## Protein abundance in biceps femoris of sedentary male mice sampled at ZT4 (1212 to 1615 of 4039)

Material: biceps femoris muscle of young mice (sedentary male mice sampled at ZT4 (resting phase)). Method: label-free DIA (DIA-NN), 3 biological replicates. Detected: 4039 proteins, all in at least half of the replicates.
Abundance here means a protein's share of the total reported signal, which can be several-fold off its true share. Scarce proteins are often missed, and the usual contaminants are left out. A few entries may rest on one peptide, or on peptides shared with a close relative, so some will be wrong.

rank	symbol	protein_name	abundance (ppm)	found_in
1212	Hars2	Histidine--tRNA ligase, mitochondrial	20	3/3
1213	Ak2	Adenylate kinase 2, mitochondrial	20	3/3
1214	Slc4a1	Band 3 anion transport protein	20	3/3
1215	Ppm1l	Protein phosphatase 1L	20	3/3
1216	Coro1a	Coronin-1A	20	3/3
1217	Bcl2l13	Bcl-2-like protein 13	20	3/3
1218	Wipi2	WD repeat domain phosphoinositide-interacting protein 2	20	3/3
1219	Arpc5l	Actin-related protein 2/3 complex subunit 5-like protein	20	3/3
1220	Tst	Thiosulfate sulfurtransferase	20	3/3
1221	Rab8a	Ras-related protein Rab-8A	20	3/3
1222	Cars2	Probable cysteine--tRNA ligase, mitochondrial	20	3/3
1223	Mtpn	Myotrophin	20	3/3
1224	Hagh	Hydroxyacylglutathione hydrolase, mitochondrial	19	3/3
1225	Ybx1	Y-box-binding protein 1	19	3/3
1226	Ktn1	Kinectin 1	19	3/3
1227	Memo1	Protein MEMO1	19	3/3
1228	Hars1	Histidine--tRNA ligase, cytoplasmic	19	3/3
1229	Arcn1	Coatomer subunit delta	19	3/3
1230	Fetub	Fetuin-B	19	3/3
1231	Aspa	Aspartoacylase	19	3/3
1232	Dpysl3	Dihydropyrimidinase-like 3	19	3/3
1233	Uchl3	Ubiquitin carboxyl-terminal hydrolase isozyme L3	19	3/3
1234	Hsp90aa1	Heat shock protein HSP 90-alpha	19	3/3
1235	Bcam	Basal cell adhesion molecule	19	3/3
1236	Slc27a1	Long-chain fatty acid transport protein 1	19	3/3
1237	Sars1	Serine--tRNA ligase, cytoplasmic	19	3/3
1238	Vps29	Vacuolar protein sorting-associated protein 29	19	3/3
1239	RtcA	RNA 3'-terminal phosphate cyclase	19	3/3
1240	Rpl7a	Large ribosomal subunit protein eL8	19	3/3
1241	Ppm1b	Protein phosphatase 1B	19	3/3
1242	Gpd1l	Glycerol-3-phosphate dehydrogenase 1-like protein	19	3/3
1243	Ociad1	OCIA domain-containing protein 1	19	3/3
1244	Map2k2	Dual specificity mitogen-activated protein kinase kinase 2	19	3/3
1245	Ccar2	Cell cycle and apoptosis regulator protein 2	19	2/3
1246	Ddx19a	ATP-dependent RNA helicase DDX19A	19	3/3
1247	Tsc22d3	TSC22 domain family protein 3	19	3/3
1248	Gsr	Glutathione reductase, mitochondrial	19	3/3
1249	Mix23	Protein MIX23	19	3/3
1250	Echdc3	Enoyl-CoA hydratase domain-containing protein 3, mitochondrial	19	3/3
1251	Mpst	3-mercaptopyruvate sulfurtransferase	19	3/3
1252	Ablim2	Actin-binding LIM protein 2	19	3/3
1253	Sec23a	Protein transport protein Sec23A	19	3/3
1254	Nans	N-acetylneuraminate-9-phosphate synthase	19	3/3
1255	Cars1	Cysteine--tRNA ligase, cytoplasmic	19	3/3
1256	Tmed4	Transmembrane emp24 domain-containing protein 4	19	3/3
1257	Timm8b	Mitochondrial import inner membrane translocase subunit Tim8 B	19	3/3
1258	Septin2	Septin-2	19	3/3
1259	Naxd	ATP-dependent (S)-NAD(P)H-hydrate dehydratase	19	3/3
1260	Faf1	FAS-associated factor 1	19	3/3
1261	Tubb4b	Tubulin beta-4B chain	19	3/3
1262	Lzic	Protein LZIC	19	3/3
1263	Mtarc2	Mitochondrial amidoxime reducing component 2	19	3/3
1264	Coq5	2-methoxy-6-polyprenyl-1,4-benzoquinol methylase, mitochondrial	19	3/3
1265	Trim54	Tripartite motif-containing protein 54	19	3/3
1266	Utrn	Utrophin	19	3/3
1267	Fga	Fibrinogen alpha chain	18	3/3
1268	Tagln	Transgelin	18	3/3
1269	Gphn	Gephyrin	18	3/3
1270	Hnrnpf	Heterogeneous nuclear ribonucleoprotein F	18	3/3
1271	Spryd4	SPRY domain-containing protein 4	18	3/3
1272	Gna13	Guanine nucleotide-binding protein subunit alpha-13	18	3/3
1273	Ccdc6	Coiled-coil domain-containing protein 6	18	3/3
1274	Lhpp	Phospholysine phosphohistidine inorganic pyrophosphate phosphatase	18	3/3
1275	Ewsr1	RNA-binding protein EWS	18	3/3
1276	Blvrb	Flavin reductase (NADPH)	18	3/3
1277	Sacm1l	Phosphatidylinositol-3-phosphatase SAC1	18	3/3
1278	Tkt	Transketolase	18	3/3
1279	Serbp1	SERPINE1 mRNA-binding protein 1	18	3/3
1280	Nt5dc3	5'-nucleotidase domain-containing protein 3	18	3/3
1281	Vps13c	Intermembrane lipid transfer protein VPS13C	18	3/3
1282	Eif3b	Eukaryotic translation initiation factor 3 subunit B	18	3/3
1283	Pgam1	Phosphoglycerate mutase 1	18	3/3
1284	Eif3m	Eukaryotic translation initiation factor 3 subunit M	18	3/3
1285	Sdr39u1	Epimerase family protein SDR39U1	18	3/3
1286	Abhd16a	Phosphatidylserine lipase ABHD16A	18	3/3
1287	H1-5	Histone H1.5	18	3/3
1288	Strap	Serine-threonine kinase receptor-associated protein	18	3/3
1289	Clybl	Citramalyl-CoA lyase, mitochondrial	18	3/3
1290	Arpc4	Actin-related protein 2/3 complex subunit 4	18	3/3
1291	Rps11	Small ribosomal subunit protein uS17	18	3/3
1292	Prmt1	type I protein arginine methyltransferase	18	3/3
1293	Pfdn6	Prefoldin subunit 6	18	3/3
1294	Apeh	Acylamino-acid-releasing enzyme	18	3/3
1295	Eif5	Eukaryotic translation initiation factor 5	18	3/3
1296	Copb1	Coatomer subunit beta	18	3/3
1297	Aars1	Alanine--tRNA ligase, cytoplasmic	18	3/3
1298	Cltb	Clathrin light chain	18	3/3
1299	Lmod1	Leiomodin-1	18	3/3
1300	Asb14	Ankyrin repeat and SOCS box-containing 14	18	3/3
1301	Myorg	Myogenesis-regulating glycosidase	18	3/3
1302	Cops3	COP9 signalosome complex subunit 3	18	3/3
1303	Myom3	Myomesin-3	18	3/3
1304	Dnajb5	DnaJ homolog subfamily B member 5	18	3/3
1305	Glul	Glutamine synthetase	18	3/3
1306	Fahd2a	Oxaloacetate tautomerase Fahd2a, mitochondrial	18	3/3
1307	Rpl35	Large ribosomal subunit protein uL29	18	3/3
1308	Gpn1	GPN-loop GTPase 1	18	3/3
1309	Bcap31	B-cell receptor-associated protein 31	18	3/3
1310	Kars1	Lysine--tRNA ligase	18	3/3
1311	Rnpep	Aminopeptidase B	18	3/3
1312	Psmd9	26S proteasome non-ATPase regulatory subunit 9	18	3/3
1313	Ppp2ca	Serine/threonine-protein phosphatase 2A catalytic subunit alpha isoform	18	3/3
1314	Bpnt1	3'(2'),5'-bisphosphate nucleotidase 1	18	3/3
1315	Nars1	Asparagine--tRNA ligase, cytoplasmic	18	3/3
1316	Atp6v1b2	V-type proton ATPase subunit B, brain isoform	18	3/3
1317	Kpna4	Importin subunit alpha-3	18	3/3
1318	Atp6v1a	V-type proton ATPase catalytic subunit A	18	3/3
1319	Arl6ip5	PRA1 family protein 3	18	3/3
1320	Phka2	Phosphorylase b kinase regulatory subunit alpha, liver isoform	18	2/3
1321	Blvra	Biliverdin reductase A	18	3/3
1322	Ap2a2	AP-2 complex subunit alpha-2	18	3/3
1323	Fsd2	Fibronectin type III and SPRY domain-containing protein 2	17	3/3
1324	Rpl23	Large ribosomal subunit protein uL14	17	3/3
1325	Fgb	Fibrinogen beta chain	17	3/3
1326	Rragc	Ras-related GTP-binding protein C	17	2/3
1327	L2hgdh	L-2-hydroxyglutarate dehydrogenase, mitochondrial	17	3/3
1328	Acyp1	Acylphosphatase-1	17	3/3
1329	Hspb3	Heat shock protein beta-3	17	3/3
1330	Cyb5a	Cytochrome b5	17	3/3
1331	Ighm	Immunoglobulin heavy constant mu	17	3/3
1332	Kng2	Kininogen 2	17	3/3
1333	Cnbp	CCHC-type zinc finger nucleic acid binding protein	17	3/3
1334	Gps1	COP9 signalosome complex subunit 1	17	3/3
1335	Cttn	Src substrate cortactin	17	3/3
1336	Psmb2	Proteasome subunit beta type-2	17	3/3
1337	Gamt	Guanidinoacetate N-methyltransferase	17	3/3
1338	Bdh1	D-beta-hydroxybutyrate dehydrogenase, mitochondrial	17	3/3
1339	Crot	Peroxisomal carnitine O-octanoyltransferase	17	3/3
1340	Arpc1a	Actin-related protein 2/3 complex subunit 1A	17	3/3
1341	Coro1c	Coronin-1C	17	3/3
1342	Bzw2	eIF5-mimic protein 1	17	3/3
1343	Nae1	NEDD8-activating enzyme E1 regulatory subunit	17	3/3
1344	Ociad2	OCIA domain-containing protein 2	17	3/3
1345	Rpl35a	Large ribosomal subunit protein eL33	17	3/3
1346	Cmpk1	UMP-CMP kinase	17	3/3
1347	Spcs2	Signal peptidase complex subunit 2	17	3/3
1348	Uba6	Ubiquitin-like modifier-activating enzyme 6	17	3/3
1349	Cyp27a1	Sterol 26-hydroxylase, mitochondrial	17	3/3
1350	Npm1	Nucleophosmin	17	3/3
1351	Hspbp1	Hsp70-binding protein 1	17	3/3
1352	Enoph1	Enolase-phosphatase E1	17	3/3
1353	Ddx39b	Spliceosome RNA helicase Ddx39b	17	3/3
1354	Timm44	Mitochondrial import inner membrane translocase subunit TIM44	17	3/3
1355	Atp6v1h	V-type proton ATPase subunit H	17	3/3
1356	Cstb	Cystatin-B	17	3/3
1357	Csrp1	Cysteine and glycine-rich protein 1	17	3/3
1358	Osbp	Oxysterol-binding protein 1	17	3/3
1359	Psme1	Proteasome activator complex subunit 1	17	3/3
1360	Lrp1	Prolow-density lipoprotein receptor-related protein 1	17	3/3
1361	Ppp1r7	Protein phosphatase 1 regulatory subunit 7	17	3/3
1362	Dnajb4	DnaJ homolog subfamily B member 4	16	3/3
1363	Cdk5	Cyclin-dependent kinase 5	16	3/3
1364	Ptrhd1	Putative peptidyl-tRNA hydrolase PTRHD1	16	3/3
1365	Syngr1	Synaptogyrin-1	16	3/3
1366	Xdh	Xanthine dehydrogenase/oxidase	16	3/3
1367	Iars2	Isoleucine--tRNA ligase, mitochondrial	16	3/3
1368	B2m	Beta-2-microglobulin	16	3/3
1369	Pyurf	Protein preY, mitochondrial	16	3/3
1370	Pnp	Purine nucleoside phosphorylase	16	3/3
1371	Tor1aip1	Torsin-1A-interacting protein 1	16	3/3
1372	Ca1	Carbonic anhydrase 1	16	3/3
1373	Kcnj11	ATP-sensitive inward rectifier potassium channel 11	16	3/3
1374	Oplah	5-oxoprolinase	16	3/3
1375	Brcc3	Lys-63-specific deubiquitinase BRCC36	16	3/3
1376	Cavin3	Caveolae-associated protein 3	16	3/3
1377	Prmt5	Protein arginine N-methyltransferase 5	16	3/3
1378	Slc41a3	Solute carrier family 41 member 3	16	3/3
1379	Rala	Ras-related protein Ral-A	16	3/3
1380	U2af2	Splicing factor U2AF 65 kDa subunit	16	3/3
1381	Ubr1	E3 ubiquitin-protein ligase UBR1	16	3/3
1382	Usp15	Ubiquitin carboxyl-terminal hydrolase 15	16	3/3
1383	Cryl1	Lambda-crystallin homolog	16	3/3
1384	Csnk2a1	Casein kinase II subunit alpha	16	3/3
1385	Sh3glb1	Endophilin-B1	16	3/3
1386	Rps27	Small ribosomal subunit protein eS27	16	3/3
1387	Isoc2a	Isochorismatase domain-containing protein 2A	16	3/3
1388	Msi2	RNA-binding protein Musashi homolog 2	16	3/3
1389	Mtfr1l	Mitochondrial fission regulator 1-like	16	3/3
1390	Dnajc19	Mitochondrial import inner membrane translocase subunit TIM14	16	3/3
1391	Tollip	Toll-interacting protein	16	3/3
1392	Ptms	Ptms protein	16	3/3
1393	Ephx2	Bifunctional epoxide hydrolase 2	16	3/3
1394	Actr2	Actin-related protein 2	16	3/3
1395	Canx	Calnexin	16	3/3
1396	Podxl	Podocalyxin	16	3/3
1397	Rps6	Small ribosomal subunit protein eS6	16	3/3
1398	Crk	Adapter molecule crk	16	3/3
1399	Ap2a1	AP-2 complex subunit alpha-1	16	3/3
1400	Metap2	Methionine aminopeptidase 2	16	3/3
1401	Psma5	Proteasome subunit alpha type-5	16	3/3
1402	Txndc5	Thioredoxin domain-containing protein 5	16	3/3
1403	Fdps	Farnesyl pyrophosphate synthase	16	3/3
1404	Hnrnpa1	Heterogeneous nuclear ribonucleoprotein A1	16	3/3
1405	Eppk1	Epiplakin	16	3/3
1406	Tmem14c	Transmembrane protein 14C	16	3/3
1407	Tars3	Threonine--tRNA ligase 2, cytoplasmic	16	3/3
1408	Abra	Actin-binding Rho-activating protein	16	3/3
1409	Tmed2	Transmembrane emp24 domain-containing protein 2	16	3/3
1410	Col5a3	Collagen type V alpha 3 chain	16	3/3
1411	Nexn	Nexilin	16	3/3
1412	Bckdha	2-oxoisovalerate dehydrogenase subunit alpha	16	3/3
1413	Cygb	Cytoglobin	16	3/3
1414	Rps17	Small ribosomal subunit protein eS17	16	3/3
1415	Scp2	Sterol carrier protein 2	16	3/3
1416	Ube3a	Ubiquitin-protein ligase E3A	16	3/3
1417	Cnpy2	Protein canopy homolog 2	16	3/3
1418	Nefl	Neurofilament light polypeptide	16	3/3
1419	Stat5b	Signal transducer and activator of transcription 5B	16	3/3
1420	Hmox2	Heme oxygenase 2	16	3/3
1421	Ptpa	Serine/threonine-protein phosphatase 2A activator	16	3/3
1422	E0CYV9	Uncharacterized protein C4orf54 homolog	16	3/3
1423	Trip10	Cdc42-interacting protein 4	16	3/3
1424	Fitm2	Acyl-coenzyme A diphosphatase FITM2	15	3/3
1425	Me3	NADP-dependent malic enzyme, mitochondrial	15	3/3
1426	Pura	Transcriptional activator protein Pur-alpha	15	3/3
1427	C1qbp	Complement component 1 Q subcomponent-binding protein, mitochondrial	15	3/3
1428	Kif1b	Kinesin family member 1B	15	3/3
1429	Dnm2	Dynamin-2	15	3/3
1430	Arhgdib	Rho GDP-dissociation inhibitor 2	15	3/3
1431	Serping1	Plasma protease C1 inhibitor	15	3/3
1432	Wnk1	Serine/threonine-protein kinase WNK1	15	3/3
1433	Tfam	Transcription factor A, mitochondrial	15	3/3
1434	RTRAF	RNA transcription, translation and transport factor protein	15	3/3
1435	Apmap	Adipocyte plasma membrane-associated protein	15	3/3
1436	Coro7	Coronin-7	15	3/3
1437	Abi3bp	ABI family member 3 binding protein	15	3/3
1438	Prkcq	Protein kinase C theta type	15	3/3
1439	S100a1	Protein S100	15	3/3
1440	Gfm2	Ribosome-releasing factor 2, mitochondrial	15	3/3
1441	Enpep	Glutamyl aminopeptidase	15	3/3
1442	Vps25	Vacuolar protein-sorting-associated protein 25	15	3/3
1443	Ptges3	Prostaglandin E synthase 3	15	3/3
1444	Gspt1	Eukaryotic peptide chain release factor GTP-binding subunit ERF3A	15	3/3
1445	Tpr	Nucleoprotein TPR	15	3/3
1446	Tagln2	Transgelin-2	15	3/3
1447	Ube2r2	Ubiquitin-conjugating enzyme E2 R2	15	3/3
1448	Ndufa3	NADH dehydrogenase [ubiquinone] 1 alpha subcomplex subunit 3	15	3/3
1449	Nomo1	BOS complex subunit NOMO1	15	3/3
1450	Aco1	Cytoplasmic aconitate hydratase	15	3/3
1451	Ufd1	Ubiquitin recognition factor in ER-associated degradation protein 1	15	3/3
1452	Kif5b	Kinesin-1 heavy chain	15	3/3
1453	Mtx2	Metaxin-2	15	3/3
1454	Hspa1b	Heat shock 70 kDa protein 1B	15	3/3
1455	Klkb1	Plasma kallikrein	15	3/3
1456	Pfdn2	Prefoldin subunit 2	15	3/3
1457	Psmb6	Proteasome subunit beta type-6	15	3/3
1458	Btf3	Transcription factor BTF3	15	3/3
1459	Prkab2	5'-AMP-activated protein kinase subunit beta-2	15	3/3
1460	Entpd2	Ectonucleoside triphosphate diphosphohydrolase 2	15	3/3
1461	Eif3j1/Eif3j2	Eukaryotic translation initiation factor 3 subunit J-A	15	3/3
1462	Eif3e	Eukaryotic translation initiation factor 3 subunit E	15	3/3
1463	Cept1	Choline/ethanolaminephosphotransferase 1	15	3/3
1464	Pmm2	Phosphomannomutase 2	15	3/3
1465	Psma6	Proteasome subunit alpha type-6	15	3/3
1466	Anp32b	Acidic leucine-rich nuclear phosphoprotein 32 family member B	15	3/3
1467	Xpnpep1	Xaa-Pro aminopeptidase 1	15	3/3
1468	Prss59	1700074P13Rik protein	15	3/3
1469	Clptm1	Putative lipid scramblase CLPTM1	15	3/3
1470	Impdh2	Inosine-5'-monophosphate dehydrogenase 2	15	3/3
1471	Acox1	Peroxisomal acyl-coenzyme A oxidase 1	15	3/3
1472	Mfn1	Mitofusin-1	15	3/3
1473	Slirp	SRA stem-loop-interacting RNA-binding protein, mitochondrial	15	3/3
1474	Srprb	Signal recognition particle receptor subunit beta	15	3/3
1475	Naa50	N-alpha-acetyltransferase 50	15	3/3
1476	Tnnc1	Troponin C, slow skeletal and cardiac muscles	15	3/3
1477	Vwa7	von Willebrand factor A domain-containing protein 7	14	2/3
1478	Rap1a	small monomeric GTPase	14	3/3
1479	Amd2/Amd1	S-adenosylmethionine decarboxylase proenzyme 2	14	3/3
1480	Mtm1	Myotubularin	14	3/3
1481	Gstk1	Glutathione S-transferase kappa 1	14	3/3
1482	Cisd2	CDGSH iron-sulfur domain-containing protein 2	14	3/3
1483	Eif4e3	Eukaryotic translation initiation factor 4E type 3	14	3/3
1484	Gls	Glutaminase kidney isoform, mitochondrial	14	3/3
1485	Mrps9	Small ribosomal subunit protein uS9m	14	3/3
1486	Qars1	Glutaminyl-tRNA synthetase 1	14	3/3
1487	Eml2	Echinoderm microtubule-associated protein-like 2	14	3/3
1488	Eif2a	Eukaryotic translation initiation factor 2A	14	3/3
1489	Rtn4ip1	NAD(P)H oxidoreductase RTN4IP1, mitochondrial	14	3/3
1490	Ykt6	Synaptobrevin homolog YKT6	14	3/3
1491	Ncln	BOS complex subunit NCLN	14	3/3
1492	QNG1	Queuosine 5'-phosphate N-glycosylase/hydrolase	14	3/3
1493	Ucp3	Putative mitochondrial transporter UCP3	14	3/3
1494	Epb41	Protein 4.1	14	3/3
1495	Vps4a	Vacuolar protein sorting-associated protein 4A	14	3/3
1496	Snrpd2	Small nuclear ribonucleoprotein Sm D2	14	3/3
1497	Hmgn2	Non-histone chromosomal protein HMG-17	14	3/3
1498	Bckdhb	2-oxoisovalerate dehydrogenase subunit beta, mitochondrial	14	3/3
1499	Hexb	Beta-hexosaminidase subunit beta	14	2/3
1500	Rcn2	Reticulocalbin-2	14	3/3
1501	Coq7	NADPH-dependent 3-demethoxyubiquinone 3-hydroxylase, mitochondrial	14	3/3
1502	Pdia4	Protein disulfide-isomerase A4	14	3/3
1503	Surf4	Surfeit locus protein 4	14	3/3
1504	Rida	2-iminobutanoate/2-iminopropanoate deaminase	14	3/3
1505	Esyt1	Extended synaptotagmin-1	14	3/3
1506	Rpl10	Large ribosomal subunit protein uL16	14	3/3
1507	Acot9	Acyl-coenzyme A thioesterase 9, mitochondrial	14	3/3
1508	Ppp6c	Serine/threonine-protein phosphatase 6 catalytic subunit	14	3/3
1509	Dars2	Aspartate--tRNA ligase, mitochondrial	14	2/3
1510	Ethe1	Persulfide dioxygenase ETHE1, mitochondrial	14	3/3
1511	Tha1	L-threonine aldolase	14	3/3
1512	Hsd17b4	Peroxisomal multifunctional enzyme type 2	14	3/3
1513	Mapkapk2	non-specific serine/threonine protein kinase	14	3/3
1514	S100a13	Protein S100-A13	14	3/3
1515	Nt5c1a	Cytosolic 5'-nucleotidase 1A	14	3/3
1516	Nek9	Serine/threonine-protein kinase Nek9	14	3/3
1517	Cbx1	Chromobox protein homolog 1	14	3/3
1518	Dnase1l1	Deoxyribonuclease-1-like 1	14	3/3
1519	Ace	Angiotensin-converting enzyme	14	3/3
1520	Ano10	Anoctamin-10	14	3/3
1521	Cma1	Chymase	14	3/3
1522	Acacb	Acetyl-CoA carboxylase 2	14	3/3
1523	Setd7	Histone-lysine N-methyltransferase SETD7	14	3/3
1524	Rab5b	Ras-related protein Rab-5B	14	3/3
1525	F2	Prothrombin	14	3/3
1526	Septin7	Septin	14	3/3
1527	Sfxn3	Sideroflexin-3	14	3/3
1528	Gfm1	Elongation factor G, mitochondrial	14	3/3
1529	Arpc3	Actin-related protein 2/3 complex subunit 3	14	3/3
1530	Ighg1	Ig gamma-1 chain C region, membrane-bound form	14	3/3
1531	Sytl2	Synaptotagmin-like protein 2	14	3/3
1532	Txndc12	Thioredoxin domain-containing protein 12	14	3/3
1533	Rab33b	Ras-related protein Rab-33B	14	2/3
1534	Dtna	Dystrobrevin alpha	14	3/3
1535	Mapre3	Microtubule-associated protein RP/EB family member 3	14	3/3
1536	Eif3c	Eukaryotic translation initiation factor 3 subunit C	14	3/3
1537	Gapvd1	GTPase-activating protein and VPS9 domain-containing protein 1	14	3/3
1538	Fam210a	Protein FAM210A	14	3/3
1539	Akr1e2	1,5-anhydro-D-fructose reductase	14	3/3
1540	Srp54	Signal recognition particle subunit SRP54	14	3/3
1541	Tsg101	Tumor susceptibility gene 101 protein	14	3/3
1542	Zmpste24	CAAX prenyl protease 1 homolog	14	3/3
1543	Epb41l2	Erythrocyte protein band 4.1-like 2	14	3/3
1544	Tmem143	Transmembrane protein 143	14	3/3
1545	Osbpl1a	Oxysterol-binding protein-related protein 1	13	3/3
1546	Sec61a1	Protein transport protein Sec61 subunit alpha isoform 1	13	2/3
1547	Comtd1	Catechol O-methyltransferase domain-containing protein 1	13	3/3
1548	Eif6	Eukaryotic translation initiation factor 6	13	3/3
1549	Tacc2	Transforming, acidic coiled-coil containing protein 2	13	3/3
1550	Ddx6	Probable ATP-dependent RNA helicase DDX6	13	3/3
1551	Ssr1	Translocon-associated protein subunit alpha	13	3/3
1552	Hnrnpm	Heterogeneous nuclear ribonucleoprotein M	13	3/3
1553	Clu	Clusterin	13	3/3
1554	Plcd4	1-phosphatidylinositol 4,5-bisphosphate phosphodiesterase delta-4	13	3/3
1555	Dglucy	D-glutamate cyclase, mitochondrial	13	3/3
1556	Mccc2	Methylcrotonoyl-CoA carboxylase beta chain, mitochondrial	13	3/3
1557	Hdlbp	Vigilin	13	3/3
1558	Cyrib	CYFIP-related Rac1 interactor B	13	3/3
1559	Ubxn1	UBX domain-containing protein 1	13	3/3
1560	Ggct	Gamma-glutamylcyclotransferase	13	3/3
1561	Pank4	4'-phosphopantetheine phosphatase	13	3/3
1562	Ago2	Protein argonaute-2	13	3/3
1563	Scn4a	Sodium channel protein type 4 subunit alpha	13	3/3
1564	Slc39a7	Zinc transporter SLC39A7	13	3/3
1565	Ptgr3	Prostaglandin reductase-3	13	3/3
1566	Prorsd1	Prolyl-tRNA synthetase associated domain-containing protein 1	13	3/3
1567	Fn1	Fibronectin	13	3/3
1568	Tsn	Translin	13	3/3
1569	G3bp1	Ras GTPase-activating protein-binding protein 1	13	3/3
1570	Psmb3	Proteasome subunit beta type-3	13	3/3
1571	Aldh7a1	Alpha-aminoadipic semialdehyde dehydrogenase	13	3/3
1572	Mcam	Cell surface glycoprotein MUC18	13	3/3
1573	Derl1	Derlin-1	13	3/3
1574	Psma3	Proteasome subunit alpha type-3	13	3/3
1575	Arpp19	cAMP-regulated phosphoprotein 19	13	3/3
1576	Zbed5	SCAN domain containing 3	13	3/3
1577	Lypla2	Acyl-protein thioesterase 2	13	3/3
1578	Anp32e	Acidic leucine-rich nuclear phosphoprotein 32 family member E	13	3/3
1579	Ube2o	(E3-independent) E2 ubiquitin-conjugating enzyme UBE2O	13	3/3
1580	Ehd4	EH domain-containing protein 4	13	3/3
1581	Tmsb10	Thymosin beta-10	13	3/3
1582	Flii	Protein flightless-1 homolog	13	3/3
1583	Hip1	Huntingtin-interacting protein 1	13	3/3
1584	Mff	Mitochondrial fission factor	13	3/3
1585	Mrpl12	Large ribosomal subunit protein bL12m	13	3/3
1586	Itpa	Inosine triphosphate pyrophosphatase	13	3/3
1587	Ctnna1	Catenin alpha-1	13	3/3
1588	Ccdc22	Coiled-coil domain-containing protein 22	13	3/3
1589	Mob4	MOB-like protein phocein	13	3/3
1590	Mgst1	Microsomal glutathione S-transferase 1	13	3/3
1591	Steap3	STEAP family member 3	13	3/3
1592	Rad23b	UV excision repair protein RAD23 homolog B	13	3/3
1593	Fam98b	Protein FAM98B	13	3/3
1594	Ppif	Peptidyl-prolyl cis-trans isomerase F, mitochondrial	13	3/3
1595	Msra	Mitochondrial peptide methionine sulfoxide reductase	13	3/3
1596	Ephx1	Epoxide hydrolase 1	13	3/3
1597	Mrpl44	Large ribosomal subunit protein mL44	13	3/3
1598	Mlec	Malectin	13	3/3
1599	Igf2r	Cation-independent mannose-6-phosphate receptor	13	3/3
1600	Rap1gds1	Rap1 GTPase-GDP dissociation stimulator 1	12	3/3
1601	Uso1	General vesicular transport factor p115	12	3/3
1602	Ptma	Prothymosin alpha	12	3/3
1603	Cap1	Adenylyl cyclase-associated protein 1	12	3/3
1604	Lman2	Vesicular integral-membrane protein VIP36	12	3/3
1605	Sec31b	Protein transport protein Sec31B	12	3/3
1606	Mapk1	Mitogen-activated protein kinase 1	12	3/3
1607	Sec24b	SEC24 homolog B, COPII coat complex component	12	3/3
1608	Sympk	Symplekin	12	2/3
1609	Rpl19	Large ribosomal subunit protein eL19	12	3/3
1610	Nqo2	Ribosyldihydronicotinamide dehydrogenase [quinone]	12	3/3
1611	Thtpa	Thiamine-triphosphatase	12	3/3
1612	Tmem126a	Transmembrane protein 126A	12	3/3
1613	Psma1	Proteasome subunit alpha type-1	12	3/3
1614	Cdv3	Protein CDV3	12	3/3
1615	Tatdn1	Deoxyribonuclease TATDN1	12	3/3